## MDN11.10, 2-oxoglutarate (2OG) and Fe(II)-dependent oxygenase superfamily protein, Arabidopsis thaliana [Q9FI36]

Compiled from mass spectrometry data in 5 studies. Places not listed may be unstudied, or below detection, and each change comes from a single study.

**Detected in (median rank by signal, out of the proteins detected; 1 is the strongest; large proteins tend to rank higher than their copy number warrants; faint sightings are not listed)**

• seed | no. 3100 of 7800 (1 study)
• seedling | no. 4700 of 6800 (1 study)
• whole plant | no. 7100 of 10000 (1 study)

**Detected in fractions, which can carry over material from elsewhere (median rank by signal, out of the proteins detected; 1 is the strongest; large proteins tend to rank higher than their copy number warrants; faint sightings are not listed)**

• cell suspension culture, soluble fraction | no. 1200 of 6000 (1 study)

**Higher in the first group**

• simultaneous copper and iron deficiency vs control [rosette leaves of hydroponically grown Arabidopsis thaliana Col-0 plants]: 1.5x (n=4)